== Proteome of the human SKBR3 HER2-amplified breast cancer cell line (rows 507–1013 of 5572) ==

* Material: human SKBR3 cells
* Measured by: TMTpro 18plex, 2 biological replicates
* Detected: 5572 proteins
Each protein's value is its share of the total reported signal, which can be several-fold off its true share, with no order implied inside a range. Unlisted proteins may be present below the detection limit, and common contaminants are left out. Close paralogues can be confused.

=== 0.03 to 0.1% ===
Gene name	Description
ABCF1	ATP-binding cassette sub-family F member 1
ACADM	Medium-chain specific acyl-CoA dehydrogenase, mitochondrial
ACIN1	Apoptotic chromatin condensation inducer in the nucleus
ACOT7	Cytosolic acyl coenzyme A thioester hydrolase
ACOX1	Peroxisomal acyl-coenzyme A oxidase 1
ACSL1	Long-chain-fatty-acid--CoA ligase 1
ACSS2	Acetyl-coenzyme A synthetase, cytoplasmic
ADH5	Alcohol dehydrogenase class-3
AHCTF1	Protein ELYS
ALDH9A1	4-trimethylaminobutyraldehyde dehydrogenase
ALDOC	Fructose-bisphosphate aldolase C
ANKFY1	Rabankyrin-5
ANKHD1	Ankyrin repeat and KH domain-containing protein 1
ANXA1	Annexin A1
ANXA4	Annexin A4
ANXA7	Annexin A7
AP1G1	AP-1 complex subunit gamma-1
AP2A2	AP-2 complex subunit alpha-2
AP2M1	AP-2 complex subunit mu
APMAP	Adipocyte plasma membrane-associated protein
AQR	RNA helicase aquarius
ARF6	ADP-ribosylation factor 6
ASL	Argininosuccinate lyase
ASNS	Asparagine synthetase [glutamine-hydrolyzing]
ATP13A1	Endoplasmic reticulum transmembrane helix translocase
ATP5PO	ATP synthase peripheral stalk subunit OSCP, mitochondrial
BAIAP2	BAR/IMD domain-containing adapter protein 2
BAIAP2L1	BAR/IMD domain-containing adapter protein 2-like 1
BCAT2	Branched-chain-amino-acid aminotransferase, mitochondrial
BLMH	Bleomycin hydrolase
BMS1	Ribosome biogenesis protein BMS1 homolog
C1QBP	Complement component 1 Q subcomponent-binding protein, mitochondrial
CALU	Calumenin
CAPNS1	Calpain small subunit 1
CAPS	Calcyphosin
CARMIL1	F-actin-uncapping protein LRRC16A
CBR1	Carbonyl reductase [NADPH] 1
CCAR1	Cell division cycle and apoptosis regulator protein 1
CCDC6	Coiled-coil domain-containing protein 6
CD2AP	CD2-associated protein
CEBPZ	CCAAT/enhancer-binding protein zeta
CKAP4	Cytoskeleton-associated protein 4
CKMT1A	Creatine kinase U-type, mitochondrial
CLPX	ATP-dependent clpX-like chaperone, mitochondrial
COPG2	Coatomer subunit gamma-2
CPVL	Probable serine carboxypeptidase CPVL
CRNKL1	Crooked neck-like protein 1
CRYZ	Quinone oxidoreductase
CSK	Tyrosine-protein kinase CSK
CTNND1	Catenin delta-1
CTSA	Lysosomal protective protein
CUL3	Cullin-3
CUL4A	Cullin-4A
DARS1	Aspartate--tRNA ligase, cytoplasmic
DARS2	Aspartate--tRNA ligase, mitochondrial
DCTN1	Dynactin subunit 1
DDOST	Dolichyl-diphosphooligosaccharide--protein glycosyltransferase 48 kDa subunit
DDX17	Probable ATP-dependent RNA helicase DDX17
DDX18	ATP-dependent RNA helicase DDX18
DDX24	ATP-dependent RNA helicase DDX24
DDX42	ATP-dependent RNA helicase DDX42
DDX46	Probable ATP-dependent RNA helicase DDX46
DDX5	Probable ATP-dependent RNA helicase DDX5
DDX6	Probable ATP-dependent RNA helicase DDX6
DEK	Protein DEK
DHX16	Pre-mRNA-splicing factor ATP-dependent RNA helicase DHX16
DHX29	ATP-dependent RNA helicase DHX29
DKC1	H/ACA ribonucleoprotein complex subunit DKC1
DNAJC13	DnaJ homolog subfamily C member 13
DNMT1	DNA (cytosine-5)-methyltransferase 1
DNPEP	Aspartyl aminopeptidase
DPP3	Dipeptidyl peptidase 3
DRG1	Developmentally-regulated GTP-binding protein 1
EBNA1BP2	Probable rRNA-processing protein EBP2
ECH1	Delta(3,5)-Delta(2,4)-dienoyl-CoA isomerase, mitochondrial
EIF2AK2	Interferon-induced, double-stranded RNA-activated protein kinase
EIF2S1	Eukaryotic translation initiation factor 2 subunit 1
EIF2S2	Eukaryotic translation initiation factor 2 subunit 2
EIF3CL	Eukaryotic translation initiation factor 3 subunit C-like protein
EIF3D	Eukaryotic translation initiation factor 3 subunit D
EIF3E	Eukaryotic translation initiation factor 3 subunit E
EIF3J	Eukaryotic translation initiation factor 3 subunit J
ERMP1	Endoplasmic reticulum metallopeptidase 1
ESF1	ESF1 homolog
ESYT1	Extended synaptotagmin-1
EXOC4	Exocyst complex component 4
EXOSC10	Exosome complex component 10
FAF1	FAS-associated factor 1
FAHD2A	Oxaloacetate tautomerase FAHD2A, mitochondrial
FAM120A	Constitutive coactivator of PPAR-gamma-like protein 1
FAM83H	Protein FAM83H
FANCI	Fanconi anemia group I protein
GAPVD1	GTPase-activating protein and VPS9 domain-containing protein 1
GEMIN4	Gem-associated protein 4
GEMIN5	Gem-associated protein 5
GOLGA3	Golgin subfamily A member 3
GOT1	Aspartate aminotransferase, cytoplasmic
GPHN	Gephyrin
GRHPR	Glyoxylate reductase/hydroxypyruvate reductase
GYS1	Glycogen [starch] synthase, muscle
HCFC1	Host cell factor 1
HEXB	Beta-hexosaminidase subunit beta
HID1	Protein HID1
HNRNPA2B1	Heterogeneous nuclear ribonucleoproteins A2/B1
HNRNPDL	Heterogeneous nuclear ribonucleoprotein D-like
HNRNPF	Heterogeneous nuclear ribonucleoprotein F
HNRNPL	Heterogeneous nuclear ribonucleoprotein L
HNRNPR	Heterogeneous nuclear ribonucleoprotein R
HNRNPUL1	Heterogeneous nuclear ribonucleoprotein U-like protein 1
HP1BP3	Heterochromatin protein 1-binding protein 3
HSD17B4	Peroxisomal multifunctional enzyme type 2
HSDL2	Hydroxysteroid dehydrogenase-like protein 2
HSPA14	Heat shock 70 kDa protein 14
IDH3A	Isocitrate dehydrogenase [NAD] subunit alpha, mitochondrial
ILVBL	2-hydroxyacyl-CoA lyase 2
IMPDH2	Inosine-5'-monophosphate dehydrogenase 2
INF2	Inverted formin-2
INTS1	Integrator complex subunit 1
IQGAP3	Ras GTPase-activating-like protein IQGAP3
KDM2A	Lysine-specific demethylase 2A
KHSRP	Far upstream element-binding protein 2
KIF5B	Kinesin-1 heavy chain
KYAT3	Kynurenine--oxoglutarate transaminase 3
LIG3	DNA ligase 3
LLGL2	LLGL scribble cell polarity complex component 2
LMNB1	Lamin-B1
LNPEP	Leucyl-cystinyl aminopeptidase
LPCAT1	Lysophosphatidylcholine acyltransferase 1
LPCAT3	Lysophospholipid acyltransferase 5
LRRC59	Leucine-rich repeat-containing protein 59
MCCC2	Methylcrotonoyl-CoA carboxylase beta chain, mitochondrial
MCM3	DNA replication licensing factor MCM3
MCM4	DNA replication licensing factor MCM4
MCM6	DNA replication licensing factor MCM6
MCMBP	Mini-chromosome maintenance complex-binding protein
ME1	NADP-dependent malic enzyme
MON2	Protein MON2 homolog
MRE11	Double-strand break repair protein MRE11
MRPL11	Large ribosomal subunit protein uL11m
MRPS31	Small ribosomal subunit protein mS31
MSH2	DNA mismatch repair protein Msh2
MSH6	DNA mismatch repair protein Msh6
MTA2	Metastasis-associated protein MTA2
MTOR	Serine/threonine-protein kinase mTOR
MTREX	Exosome RNA helicase MTR4
MVP	Major vault protein
NAPA	Alpha-soluble NSF attachment protein
NAT10	RNA cytidine acetyltransferase
NCAPG	Condensin complex subunit 3
NCBP1	Nuclear cap-binding protein subunit 1
NCEH1	Neutral cholesterol ester hydrolase 1
NDRG3	Protein NDRG3
NDUFA9	NADH dehydrogenase [ubiquinone] 1 alpha subcomplex subunit 9, mitochondrial
NDUFV1	NADH dehydrogenase [ubiquinone] flavoprotein 1, mitochondrial
NEMF	Ribosome quality control complex subunit NEMF
NHERF1	Na(+)/H(+) exchange regulatory cofactor NHE-RF1
NNT	NAD(P) transhydrogenase, mitochondrial
NOL11	Nucleolar protein 11
NOMO2	BOS complex subunit NOMO2
NOP56	Nucleolar protein 56
NRDC	Nardilysin
NSUN2	RNA cytosine C(5)-methyltransferase NSUN2
NUP133	Nuclear pore complex protein Nup133
NUP210	Nuclear pore membrane glycoprotein 210
OTUB1	Ubiquitin thioesterase OTUB1
PABPC1	Polyadenylate-binding protein 1
PAFAH1B1	Platelet-activating factor acetylhydrolase IB subunit beta
PAPOLA	Poly(A) polymerase alpha
PC	Pyruvate carboxylase, mitochondrial
PCBP2	Poly(rC)-binding protein 2
PCK2	Phosphoenolpyruvate carboxykinase [GTP], mitochondrial
PCMT1	Protein-L-isoaspartate(D-aspartate) O-methyltransferase
PDHA1	Pyruvate dehydrogenase E1 component subunit alpha, somatic form, mitochondrial
PDHB	Pyruvate dehydrogenase E1 component subunit beta, mitochondrial
PDIA6	Protein disulfide-isomerase A6
PDLIM5	PDZ and LIM domain protein 5
PFAS	Phosphoribosylformylglycinamidine synthase
PGRMC1	Membrane-associated progesterone receptor component 1
PHB1	Prohibitin 1
PHGDH	D-3-phosphoglycerate dehydrogenase
PIK3R4	Phosphoinositide 3-kinase regulatory subunit 4
PKP3	Plakophilin-3
PLAA	Phospholipase A-2-activating protein
PLS3	Plastin-3
POLD1	DNA polymerase delta catalytic subunit
POLR1A	DNA-directed RNA polymerase I subunit RPA1
POLR2B	DNA-directed RNA polymerase II subunit RPB2
POR	NADPH--cytochrome P450 reductase
PPA2	Inorganic pyrophosphatase 2, mitochondrial
PPAN	Suppressor of SWI4 1 homolog
PPID	Peptidyl-prolyl cis-trans isomerase D
PPME1	Protein phosphatase methylesterase 1
PPP4R3A	Serine/threonine-protein phosphatase 4 regulatory subunit 3A
PPT1	Palmitoyl-protein thioesterase 1
PREP	Prolyl endopeptidase
PRKAR2A	cAMP-dependent protein kinase type II-alpha regulatory subunit
PRKCSH	Glucosidase 2 subunit beta
PRXL2A	Peroxiredoxin-like 2A
PSMA1	Proteasome subunit alpha type-1
PSMA6	Proteasome subunit alpha type-6
PSMC3	26S proteasome regulatory subunit 6A
PSMD12	26S proteasome non-ATPase regulatory subunit 12
PSMD13	26S proteasome non-ATPase regulatory subunit 13
PSMD3	26S proteasome non-ATPase regulatory subunit 3
PSME4	Proteasome activator complex subunit 4
PTBP1	Polypyrimidine tract-binding protein 1
PTCD3	Small ribosomal subunit protein mS39
PTGES3	Prostaglandin E synthase 3
PTPRF	Receptor-type tyrosine-protein phosphatase F
PUF60	Poly(U)-binding-splicing factor PUF60
PUS7	Pseudouridylate synthase 7 homolog
PYGL	Glycogen phosphorylase, liver form
RAP1GDS1	Rap1 GTPase-GDP dissociation stimulator 1
RB1	Retinoblastoma-associated protein
RBM12	RNA-binding protein 12
RBM25	RNA-binding protein 25
RECQL	ATP-dependent DNA helicase Q1
RIF1	Telomere-associated protein RIF1
RNASET2	Ribonuclease T2
RO60	RNA-binding protein RO60
RPA1	Replication protein A 70 kDa DNA-binding subunit
RPL10	Large ribosomal subunit protein uL16
RPL13	Large ribosomal subunit protein eL13
RPL13A	Large ribosomal subunit protein uL13
RPL38	Large ribosomal subunit protein eL38
RPL9	Large ribosomal subunit protein uL6
RPLP1	Large ribosomal subunit protein P1
RPLP2	Large ribosomal subunit protein P2
RPN2	Dolichyl-diphosphooligosaccharide--protein glycosyltransferase subunit 2
RPS10	Small ribosomal subunit protein eS10
RPS15A	Small ribosomal subunit protein uS8
RPS19	Small ribosomal subunit protein eS19
RPS23	Small ribosomal subunit protein uS12
RPS25	Small ribosomal subunit protein eS25
RPS7	Small ribosomal subunit protein eS7
RPS8	Small ribosomal subunit protein eS8
RPTOR	Regulatory-associated protein of mTOR
RTCB	RNA-splicing ligase RtcB homolog
S100A16	Protein S100-A16
SACM1L	Phosphatidylinositol-3-phosphatase SAC1
SAMM50	Sorting and assembly machinery component 50 homolog
SARS1	Serine--tRNA ligase, cytoplasmic
SBDS	Ribosome maturation protein SBDS
SCYL2	SCY1-like protein 2
SDHA	Succinate dehydrogenase [ubiquinone] flavoprotein subunit, mitochondrial
SDHB	Succinate dehydrogenase [ubiquinone] iron-sulfur subunit, mitochondrial
SEC16A	Protein transport protein Sec16A
SF3A1	Splicing factor 3A subunit 1
SF3A3	Splicing factor 3A subunit 3
SFPQ	Splicing factor, proline- and glutamine-rich
SH3BP4	SH3 domain-binding protein 4
SLC25A1	Tricarboxylate transport protein, mitochondrial
SLC25A11	Mitochondrial 2-oxoglutarate/malate carrier protein
SLC25A12	Electrogenic aspartate/glutamate antiporter SLC25A12, mitochondrial
SPTBN2	Spectrin beta chain, non-erythrocytic 2
SRRM2	Serine/arginine repetitive matrix protein 2
SRSF1	Serine/arginine-rich splicing factor 1
SSB	Lupus La protein
ST13	Hsc70-interacting protein
STAU1	Double-stranded RNA-binding protein Staufen homolog 1
STRBP	Spermatid perinuclear RNA-binding protein
STT3A	Dolichyl-diphosphooligosaccharide--protein glycosyltransferase subunit STT3A
SUCLA2	Succinate--CoA ligase [ADP-forming] subunit beta, mitochondrial
SUCLG1	Succinate--CoA ligase [ADP/GDP-forming] subunit alpha, mitochondrial
SULT1A1	Sulfotransferase 1A1
SUPT5H	Transcription elongation factor SPT5
SUPV3L1	ATP-dependent RNA helicase SUPV3L1, mitochondrial
SYMPK	Symplekin
TACC2	Transforming acidic coiled-coil-containing protein 2
TBC1D15	TBC1 domain family member 15
TBCD	Tubulin-specific chaperone D
TBL2	Transducin beta-like protein 2
TBL3	Transducin beta-like protein 3
TBRG4	FAST kinase domain-containing protein 4
TCERG1	Transcription elongation regulator 1
THOC2	THO complex subunit 2
TIMM44	Mitochondrial import inner membrane translocase subunit TIM44
TK1	Thymidine kinase, cytosolic
TMPO	Lamina-associated polypeptide 2, isoform alpha
TOMM40	Mitochondrial import receptor subunit TOM40 homolog
TPMT	Thiopurine S-methyltransferase
TPX2	Targeting protein for Xklp2
TRIM25	E3 ubiquitin/ISG15 ligase TRIM25
TRIM47	E3 ubiquitin-protein ligase TRIM47
TRIP11	Thyroid receptor-interacting protein 11
TUBA4A	Tubulin alpha-4A chain
TXNDC5	Thioredoxin domain-containing protein 5
TYMP	Thymidine phosphorylase
U2AF2	Splicing factor U2AF 65 kDa subunit
U2SURP	U2 snRNP-associated SURP motif-containing protein
UBA2	SUMO-activating enzyme subunit 2
UBAP2L	Ubiquitin-associated protein 2-like
UBR1	E3 ubiquitin-protein ligase UBR1
UBR5	E3 ubiquitin-protein ligase UBR5
UBTF	Nucleolar transcription factor 1
UNC13D	Protein unc-13 homolog D
UQCRC1	Cytochrome b-c1 complex subunit 1, mitochondrial
URB2	Unhealthy ribosome biogenesis protein 2 homolog
USO1	General vesicular transport factor p115
USP24	Ubiquitin carboxyl-terminal hydrolase 24
UTP14A	U3 small nucleolar RNA-associated protein 14 homolog A
UTP15	U3 small nucleolar RNA-associated protein 15 homolog
VDAC3	Non-selective voltage-gated ion channel VDAC3
VPS53	Vacuolar protein sorting-associated protein 53 homolog
WASHC5	WASH complex subunit 5
WDR75	WD repeat-containing protein 75
YWHAE	14-3-3 protein epsilon
YWHAQ	14-3-3 protein theta
ZFR	Zinc finger RNA-binding protein
ZMPSTE24	CAAX prenyl protease 1 homolog
ZNF638	Zinc finger protein 638

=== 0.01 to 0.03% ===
Gene	Protein
AACS	Acetoacetyl-CoA synthetase
ABCC1	Multidrug resistance-associated protein 1
ABCF2	ATP-binding cassette sub-family F member 2
ACAD9	Complex I assembly factor ACAD9, mitochondrial
ACTR2	Actin-related protein 2
ADNP	Activity-dependent neuroprotector homeobox protein
ADSS2	Adenylosuccinate synthetase isozyme 2
AIMP2	Aminoacyl tRNA synthase complex-interacting multifunctional protein 2
AKAP9	A-kinase anchor protein 9
ANK3	Ankyrin-3
ANLN	Anillin
AP3M1	AP-3 complex subunit mu-1
ARFGAP2	ADP-ribosylation factor GTPase-activating protein 2
ARHGEF2	Rho guanine nucleotide exchange factor 2
ARMC10	Armadillo repeat-containing protein 10
ARMT1	Damage-control phosphatase ARMT1
AUH	Methylglutaconyl-CoA hydratase, mitochondrial
BCCIP	BRCA2 and CDKN1A-interacting protein
BLTP2	Bridge-like lipid transfer protein family member 2
BLVRA	Biliverdin reductase A
BPNT1	3'(2'),5'-bisphosphate nucleotidase 1
BRIX1	Ribosome biogenesis protein BRX1 homolog
BTF3	Transcription factor BTF3
CAB39	Calcium-binding protein 39
CANT1	Soluble calcium-activated nucleotidase 1
CAPZA1	F-actin-capping protein subunit alpha-1
CARS1	Cysteine--tRNA ligase, cytoplasmic
CBX3	Chromobox protein homolog 3
CHAMP1	Chromosome alignment-maintaining phosphoprotein 1
CHERP	Calcium homeostasis endoplasmic reticulum protein
CHID1	Chitinase domain-containing protein 1
CLASP2	CLIP-associating protein 2
CNP	2',3'-cyclic-nucleotide 3'-phosphodiesterase
COPS2	COP9 signalosome complex subunit 2
CPT2	Carnitine O-palmitoyltransferase 2, mitochondrial
CRYBG1	Beta/gamma crystallin domain-containing protein 1
CSRP1	Cysteine and glycine-rich protein 1
CTNNBL1	Beta-catenin-like protein 1
CTPS1	CTP synthase 1
CUL2	Cullin-2
CUL5	Cullin-5
CYFIP1	Cytoplasmic FMR1-interacting protein 1
DCTN2	Dynactin subunit 2
DCTPP1	dCTP pyrophosphatase 1
DCUN1D1	DCN1-like protein 1
DDX10	Probable ATP-dependent RNA helicase DDX10
DDX47	Probable ATP-dependent RNA helicase DDX47
DHX36	ATP-dependent DNA/RNA helicase DHX36
DIP2B	Disco-interacting protein 2 homolog B
DIS3	Exosome complex exonuclease RRP44
DLST	Dihydrolipoyllysine-residue succinyltransferase component of 2-oxoglutarate dehydrogenase complex, mitochondrial
ECI1	Enoyl-CoA delta isomerase 1, mitochondrial
ECT2	Protein ECT2
EIF2A	Eukaryotic translation initiation factor 2A
EIF2S3	Eukaryotic translation initiation factor 2 subunit 3
EIF3L	Eukaryotic translation initiation factor 3 subunit L
EIF4A1	Eukaryotic initiation factor 4A-I
ELAC2	Zinc phosphodiesterase ELAC protein 2
EMC1	ER membrane protein complex subunit 1
EPHX1	Epoxide hydrolase 1
FASTKD5	FAST kinase domain-containing protein 5, mitochondrial
FEN1	Flap endonuclease 1
G3BP1	Ras GTPase-activating protein-binding protein 1
GALNT7	N-acetylgalactosaminyltransferase 7
GATD3B	Putative glutamine amidotransferase-like class 1 domain-containing protein 3B, mitochondrial
GBF1	Golgi-specific brefeldin A-resistance guanine nucleotide exchange factor 1
GGH	Gamma-glutamyl hydrolase
GNL1	Guanine nucleotide-binding protein-like 1
GNL2	Nucleolar GTP-binding protein 2
GOLGA4	Golgin subfamily A member 4
GSN	Gelsolin
GSS	Glutathione synthetase
GTF3C4	General transcription factor 3C polypeptide 4
GTPBP10	GTP-binding protein 10
GUSB	Beta-glucuronidase
HARS1	Histidine--tRNA ligase, cytoplasmic
HDGF	Hepatoma-derived growth factor
HERC2	E3 ubiquitin-protein ligase HERC2
HEXA	Beta-hexosaminidase subunit alpha
HIBADH	3-hydroxyisobutyrate dehydrogenase, mitochondrial
HNRNPA1L2	Heterogeneous nuclear ribonucleoprotein A1-like 2
HTT	Huntingtin
IDE	Insulin-degrading enzyme
INPPL1	Phosphatidylinositol 3,4,5-trisphosphate 5-phosphatase 2
KIF4A	Chromosome-associated kinesin KIF4A
KNTC1	Kinetochore-associated protein 1
LGALS1	Galectin-1
LIMA1	LIM domain and actin-binding protein 1
LMAN2	Vesicular integral-membrane protein VIP36
MAN2A1	Alpha-mannosidase 2
MCM7	DNA replication licensing factor MCM7
MED1	Mediator of RNA polymerase II transcription subunit 1
MIF	Macrophage migration inhibitory factor
MMS19	MMS19 nucleotide excision repair protein homolog
MORC2	ATPase MORC2
MRPS22	Small ribosomal subunit protein mS22
MTDH	Protein LYRIC
MYH10	Myosin-10
MYO1D	Unconventional myosin-Id
MYO9B	Unconventional myosin-IXb
NAA25	N-alpha-acetyltransferase 25, NatB auxiliary subunit
NAP1L1	Nucleosome assembly protein 1-like 1
NASP	Nuclear autoantigenic sperm protein
NAXE	NAD(P)H-hydrate epimerase
NBAS	NBAS subunit of NRZ tethering complex
NDUFV2	NADH dehydrogenase [ubiquinone] flavoprotein 2, mitochondrial
NHLRC2	NHL repeat-containing protein 2
NLRP2	NACHT, LRR and PYD domains-containing protein 2
NMD3	60S ribosomal export protein NMD3
NOC2L	Nucleolar complex protein 2 homolog
NOP58	Nucleolar protein 58
NQO1	NAD(P)H dehydrogenase [quinone] 1
NUDC	Nuclear migration protein nudC
NUP153	Nuclear pore complex protein Nup153
OGT	UDP-N-acetylglucosamine--peptide N-acetylglucosaminyltransferase 110 kDa subunit
PAK1IP1	p21-activated protein kinase-interacting protein 1
PAK2	Serine/threonine-protein kinase PAK 2
PANK4	4'-phosphopantetheine phosphatase
PDAP1	28 kDa heat- and acid-stable phosphoprotein
PDCD5	Programmed cell death protein 5
PELP1	Proline-, glutamic acid- and leucine-rich protein 1
PGAM5	Serine/threonine-protein phosphatase PGAM5, mitochondrial
PGP	Glycerol-3-phosphate phosphatase
PI4KA	Phosphatidylinositol 4-kinase alpha
PICALM	Phosphatidylinositol-binding clathrin assembly protein
PLCB3	1-phosphatidylinositol 4,5-bisphosphate phosphodiesterase beta-3
PPCS	Phosphopantothenate--cysteine ligase
PPL	Periplakin
PPP2R1A	Serine/threonine-protein phosphatase 2A 65 kDa regulatory subunit A alpha isoform
PPP6R3	Serine/threonine-protein phosphatase 6 regulatory subunit 3
PRMT1	Protein arginine N-methyltransferase 1
PRMT5	Protein arginine N-methyltransferase 5
PRRC2C	Protein PRRC2C
PSIP1	PC4 and SFRS1-interacting protein
PSMD4	26S proteasome non-ATPase regulatory subunit 4
PSMD5	26S proteasome non-ATPase regulatory subunit 5
PSME2	Proteasome activator complex subunit 2
PTGES2	Prostaglandin E synthase 2
PTPA	Serine/threonine-protein phosphatase 2A activator
PUM3	Pumilio homolog 3
PWP2	Periodic tryptophan protein 2 homolog
QPRT	Nicotinate-nucleotide pyrophosphorylase [carboxylating]
RAB10	Ras-related protein Rab-10
RAB14	Ras-related protein Rab-14
RAB21	Ras-related protein Rab-21
RAD50	DNA repair protein RAD50
RBM19	Probable RNA-binding protein 19
RBMX	RNA-binding motif protein, X chromosome
RHPN2	Rhophilin-2
RPL17	Large ribosomal subunit protein uL22
RPL19	Large ribosomal subunit protein eL19
RPL5	Large ribosomal subunit protein uL18
RPS18	Small ribosomal subunit protein uS13
RPS5	Small ribosomal subunit protein uS7
RPS6	Small ribosomal subunit protein eS6
RRP1B	Ribosomal RNA processing protein 1 homolog B
S100P	Protein S100-P
SCARB1	Scavenger receptor class B member 1
SCYL1	N-terminal kinase-like protein
SEC24D	Protein transport protein Sec24D
SET	Protein SET
SF1	Splicing factor 1
SGPL1	Sphingosine-1-phosphate lyase 1
SIN3A	Paired amphipathic helix protein Sin3a
SKIC2	Superkiller complex protein 2
SLC25A10	Mitochondrial dicarboxylate carrier
SLC25A19	Mitochondrial thiamine pyrophosphate carrier
SMARCC2	SWI/SNF complex subunit SMARCC2
SMU1	WD40 repeat-containing protein SMU1
SON	Protein SON
SORD	Sorbitol dehydrogenase
SRP54	Signal recognition particle subunit SRP54
SRP68	Signal recognition particle subunit SRP68
SRPRB	Signal recognition particle receptor subunit beta
STAG2	Cohesin subunit SA-2
STARD10	START domain-containing protein 10
STAT1	Signal transducer and activator of transcription 1-alpha/beta
SUPT6H	Transcription elongation factor SPT6
TCEA1	Transcription elongation factor A protein 1
TRNT1	CCA tRNA nucleotidyltransferase 1, mitochondrial
TUBA1C	Tubulin alpha-1C chain
UBE2I	SUMO-conjugating enzyme UBC9
UBE3A	Ubiquitin-protein ligase E3A
UFL1	E3 UFM1-protein ligase 1
UMPS	Uridine 5'-monophosphate synthase
UQCRFS1	Cytochrome b-c1 complex subunit Rieske, mitochondrial
USP14	Ubiquitin carboxyl-terminal hydrolase 14
USP15	Ubiquitin carboxyl-terminal hydrolase 15
USP5	Ubiquitin carboxyl-terminal hydrolase 5
UTRN	Utrophin
VPS29	Vacuolar protein sorting-associated protein 29
VPS50	Syndetin
XPO4	Exportin-4
YTHDC2	3'-5' RNA helicase YTHDC2
ZC2HC1A	Zinc finger C2HC domain-containing protein 1A
ZC3H15	Zinc finger CCCH domain-containing protein 15